**RAB7, member RAS oncogene family (rab7a), Danio rerio**

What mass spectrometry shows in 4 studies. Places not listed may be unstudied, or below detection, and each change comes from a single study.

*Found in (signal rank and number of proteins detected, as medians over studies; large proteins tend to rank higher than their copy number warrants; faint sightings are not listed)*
- PAC2 cells — #110 of 6400 (1 study)
- sperm — #550 of 4700 (1 study)
- eye — #1100 of 2700 (1 study)
- embryo — #2500 of 3800 (1 study)